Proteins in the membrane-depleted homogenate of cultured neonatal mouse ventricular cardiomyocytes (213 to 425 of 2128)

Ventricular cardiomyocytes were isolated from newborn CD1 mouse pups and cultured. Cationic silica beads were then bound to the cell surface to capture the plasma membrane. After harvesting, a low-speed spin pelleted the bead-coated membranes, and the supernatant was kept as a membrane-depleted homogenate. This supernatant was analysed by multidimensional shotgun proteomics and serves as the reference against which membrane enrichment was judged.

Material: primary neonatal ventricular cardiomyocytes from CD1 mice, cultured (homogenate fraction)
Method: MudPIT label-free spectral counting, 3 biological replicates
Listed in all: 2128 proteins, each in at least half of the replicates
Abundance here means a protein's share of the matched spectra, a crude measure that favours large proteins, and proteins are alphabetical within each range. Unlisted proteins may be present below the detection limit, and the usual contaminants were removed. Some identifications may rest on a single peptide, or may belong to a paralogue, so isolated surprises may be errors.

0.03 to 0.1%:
Alanine--tRNA ligase, cytoplasmic (Aars1)
Costars family protein ABRACL (Abracl)
Cytoplasmic aconitate hydratase (Aco1)
Alpha-centractin (Actr1a)
Beta-centractin (Actr1b)
Actin-related protein 2 (Actr2)
Alcohol dehydrogenase class-3 (Adh5)
Adenosine kinase (Adk)
Adenosylhomocysteinase (Ahcy)
Aldo-keto reductase family 1 member A1 (Akr1a1)
Aldo-keto reductase family 1 member B1 (Akr1b1)
Fructose-bisphosphate aldolase C (Aldoc)
AP-1 complex subunit beta-1 (Ap1b1)
AP-2 complex subunit beta (Ap2b1)
Adenine phosphoribosyltransferase (Aprt)
ADP-ribosylation factor 1 (Arf1)
ADP-ribosylation factor 4 (Arf4)
ADP-ribosylation factor 5 (Arf5)
Rho GTPase-activating protein 1 (Arhgap1)
Actin-related protein 2/3 complex subunit 2 (Arpc2)
Argininosuccinate synthase (Ass1)
V-type proton ATPase catalytic subunit A (Atp6v1a)
BAG family molecular chaperone regulator 3 (Bag3)
Calreticulin (Calr)
Cullin-associated NEDD8-dissociated protein 2 (Cand2)
Adenylyl cyclase-associated protein 2 (Cap2)
Calpain small subunit 1 (Capns1)
F-actin-capping protein subunit alpha-1 (Capza1)
F-actin-capping protein subunit beta (Capzb)
Caveolae-associated protein 1 (Cavin1)
Chloride intracellular channel protein 1 (Clic1)
Chloride intracellular channel protein 4 (Clic4)
Cytosolic non-specific dipeptidase (Cndp2)
Calponin-2 (Cnn2)
Catechol O-methyltransferase (Comt)
Coatomer subunit alpha (Copa)
Coatomer subunit beta (Copb1)
Coatomer subunit gamma-1 (Copg1)
Quinone oxidoreductase (Cryz)
Citrate synthase, mitochondrial (Cs)
Exportin-2 (Cse1l)
CTP synthase 1 (Ctps1)
Cathepsin B (Ctsb)
Aspartate--tRNA ligase, cytoplasmic (Dars1)
Acyl-CoA-binding protein (Dbi)
Dynactin subunit 1 (Dctn1)
DNA damage-binding protein 1 (Ddb1)
ATP-dependent RNA helicase DDX3X (Ddx3x)
Desmin (Des)
Aspartyl aminopeptidase (Dnpep)
Dipeptidyl peptidase 3 (Dpp3)
Cytoplasmic dynein 1 light intermediate chain 1 (Dync1li1)
Elongation factor 1-delta (Eef1d)
EH domain-containing protein 1 (Ehd1)
Eukaryotic translation initiation factor 2 subunit 1 (Eif2s1)
Eukaryotic translation initiation factor 2 subunit 3, X-linked (Eif2s3x)
Eukaryotic translation initiation factor 3 subunit A (Eif3a)
Eukaryotic translation initiation factor 3 subunit B (Eif3b)
Eukaryotic translation initiation factor 4 gamma 1 (Eif4g1)
Echinoderm microtubule-associated protein-like 2 (Eml2)
Bifunctional epoxide hydrolase 2 (Ephx2)
Fermitin family homolog 2 (Fermt2)
Fumarate hydratase, mitochondrial (Fh)
Four and a half LIM domains protein 2 (Fhl2)
Peptidyl-prolyl cis-trans isomerase FKBP1A (Fkbp1a)
Protein flightless-1 homolog (Flii)
Fascin (Fscn1)
Neutral alpha-glucosidase AB (Ganab)
Trifunctional purine biosynthetic protein adenosine-3 (Gart)
Glyoxalase domain-containing protein 4 (Glod4)
Glutaredoxin-3 (Glrx3)
Glyoxylate reductase/hydroxypyruvate reductase (Grhpr)
Glutathione S-transferase Mu 2 (Gstm2)
Glycogenin-1 (Gyg1)
Glycogen [starch] synthase, muscle (Gys1)
Vigilin (Hdlbp)
Adenosine 5'-monophosphoramidase HINT1 (Hint1)
Hexokinase-2 (Hk2)
Heterogeneous nuclear ribonucleoprotein K (Hnrnpk)
Hypoxanthine-guanine phosphoribosyltransferase (Hprt1)
Heat shock 70 kDa protein 1-like (Hspa1l)
Heat shock protein beta-7 (Hspb7)
60 kDa heat shock protein, mitochondrial (Hspd1)
Heat shock protein 105 kDa (Hsph1)
Isoleucine--tRNA ligase, cytoplasmic (Iars1)
Isocitrate dehydrogenase [NADP] cytoplasmic (Idh1)
Importin-7 (Ipo7)
Kinesin-1 heavy chain (Kif5b)
Leucine--tRNA ligase, cytoplasmic (Lars1)
Lipoma-preferred partner homolog (Lpp)
Leukotriene A-4 hydrolase (Lta4h)
Microtubule-associated protein 1A (Map1a)
Microtubule-associated protein RP/EB family member 1 (Mapre1)
Methionine--tRNA ligase, cytoplasmic (Mars1)
NADP-dependent malic enzyme (Me1)
[F-actin]-monooxygenase MICAL1 (Mical1)
Mannose-6-phosphate isomerase (Mpi)
Methionine-R-sulfoxide reductase B3, mitochondrial (Msrb3)
C-1-tetrahydrofolate synthase, cytoplasmic (Mthfd1)
Myosin-10 (Myh10)
Myosin light polypeptide 6 (Myl6)
Asparagine--tRNA ligase, cytoplasmic (Nars1)
E3 ubiquitin-protein ligase NEDD4 (Nedd4)
Protein Niban 2 (Niban2)
Nuclear transport factor 2 (Nutf2)
Obg-like ATPase 1 (Ola1)
5-oxoprolinase (Oplah)
Ubiquitin thioesterase OTUB1 (Otub1)
Proliferation-associated protein 2G4 (Pa2g4)
Polyadenylate-binding protein 1 (Pabpc1)
Platelet-activating factor acetylhydrolase IB subunit beta (Pafah1b1)
Platelet-activating factor acetylhydrolase IB subunit alpha2 (Pafah1b2)
Parkinson disease protein 7 homolog (Park7)
Poly(rC)-binding protein 1 (Pcbp1)
Programmed cell death 6-interacting protein (Pdcd6ip)
PDZ and LIM domain protein 1 (Pdlim1)
PDZ and LIM domain protein 5 (Pdlim5)
Astrocytic phosphoprotein PEA-15 (Pea15)
Phosphoglucomutase-like protein 5 (Pgm5)
Phospholipase A-2-activating protein (Plaa)
Plectin (Plec)
Plastin-3 (Pls3)
Inorganic pyrophosphatase (Ppa1)
Peptidyl-prolyl cis-trans isomerase D (Ppid)
Serine/threonine-protein phosphatase PP1-alpha catalytic subunit (Ppp1ca)
Serine/threonine-protein phosphatase 2A catalytic subunit alpha isoform (Ppp2ca)
Serine/threonine-protein phosphatase 2A catalytic subunit beta isoform (Ppp2cb)
Serine/threonine-protein phosphatase 2A 65 kDa regulatory subunit A beta isoform (Ppp2r1b)
cAMP-dependent protein kinase catalytic subunit alpha (Prkaca)
cAMP-dependent protein kinase type I-alpha regulatory subunit (Prkar1a)
Proteasome subunit alpha type-1 (Psma1)
Proteasome subunit alpha type-2 (Psma2)
Proteasome subunit alpha type-3 (Psma3)
Proteasome subunit alpha type-5 (Psma5)
Proteasome subunit alpha type-6 (Psma6)
Proteasome subunit beta type-1 (Psmb1)
Proteasome subunit beta type-2 (Psmb2)
Proteasome subunit beta type-3 (Psmb3)
Proteasome subunit beta type-4 (Psmb4)
26S proteasome regulatory subunit 4 (Psmc1)
26S proteasome regulatory subunit 7 (Psmc2)
26S proteasome regulatory subunit 6A (Psmc3)
26S proteasome regulatory subunit 6B (Psmc4)
26S proteasome regulatory subunit 8 (Psmc5)
26S proteasome regulatory subunit 10B (Psmc6)
26S proteasome non-ATPase regulatory subunit 11 (Psmd11)
26S proteasome non-ATPase regulatory subunit 13 (Psmd13)
26S proteasome non-ATPase regulatory subunit 3 (Psmd3)
26S proteasome non-ATPase regulatory subunit 6 (Psmd6)
Proteasome activator complex subunit 1 (Psme1)
Proteasome activator complex subunit 2 (Psme2)
GTP-binding nuclear protein Ran (Ran)
Transforming protein RhoA (Rhoa)
Large ribosomal subunit protein uL1 (Rpl10a)
Large ribosomal subunit protein eL13 (Rpl13)
Large ribosomal subunit protein eL14 (Rpl14)
Large ribosomal subunit protein uL22 (Rpl17)
Large ribosomal subunit protein eL20 (Rpl18a)
Large ribosomal subunit protein uL14 (Rpl23)
Large ribosomal subunit protein eL28 (Rpl28)
Large ribosomal subunit protein uL3 (Rpl3)
Large ribosomal subunit protein eL30 (Rpl30)
Large ribosomal subunit protein eL6 (Rpl6)
Large ribosomal subunit protein uL30 (Rpl7)
Large ribosomal subunit protein eL8 (Rpl7a)
Large ribosomal subunit protein uL2 (Rpl8)
Large ribosomal subunit protein uL6 (Rpl9)
Large ribosomal subunit protein P1 (Rplp1)
Small ribosomal subunit protein eS10 (Rps10)
Small ribosomal subunit protein uS17 (Rps11)
Small ribosomal subunit protein eS12 (Rps12)
Small ribosomal subunit protein uS19 (Rps15)
Small ribosomal subunit protein uS8 (Rps15a)
Small ribosomal subunit protein uS9 (Rps16)
Small ribosomal subunit protein eS17 (Rps17)
Small ribosomal subunit protein eS19 (Rps19)
Small ribosomal subunit protein eS24 (Rps24)
Ubiquitin-ribosomal protein eS31 fusion protein (Rps27a)
Small ribosomal subunit protein eS1 (Rps3a)
Small ribosomal subunit protein eS4 (Rps4x)
Small ribosomal subunit protein eS8 (Rps8)
Protein S100-A4 (S100a4)
Serine--tRNA ligase, cytoplasmic (Sars1)
Methanethiol oxidase (Selenbp1)
Septin-2 (Septin2)
Sorbin and SH3 domain-containing protein 2 (Sorbs2)
Spectrin beta chain, non-erythrocytic 1 (Sptbn1)
Threonine--tRNA ligase 1, cytoplasmic (Tars1)
Tropomyosin beta chain (Tpm2)
Tropomyosin alpha-3 chain (Tpm3)
Tripeptidyl-peptidase 2 (Tpp2)
Translationally-controlled tumor protein (Tpt1)
Tubulin--tyrosine ligase-like protein 12 (Ttll12)
Thioredoxin reductase 1, cytoplasmic (Txnrd1)
Ubiquitin-ribosomal protein eL40 fusion protein (Uba52)
Ubiquitin-conjugating enzyme E2 L3 (Ube2l3)
E3 ubiquitin-protein ligase UBR4 (Ubr4)
Ubiquitin carboxyl-terminal hydrolase isozyme L1 (Uchl1)
UDP-glucose 6-dehydrogenase (Ugdh)
Protein unc-45 homolog B (Unc45b)
General vesicular transport factor p115 (Uso1)
Ubiquitin carboxyl-terminal hydrolase 14 (Usp14)
Ubiquitin carboxyl-terminal hydrolase 5 (Usp5)
Ubiquitin carboxyl-terminal hydrolase 9X (Usp9x)
Valine--tRNA ligase (Vars1)
Synaptic vesicle membrane protein VAT-1 homolog (Vat1)
von Willebrand factor A domain-containing protein 5A (Vwa5a)
Tryptophan--tRNA ligase, cytoplasmic (Wars1)
Xin actin-binding repeat-containing protein 1 (Xirp1)
Xaa-Pro aminopeptidase 1 (Xpnpep1)
Tyrosine--tRNA ligase, cytoplasmic (Yars1)
14-3-3 protein eta (Ywhah)
Zyxin (Zyx)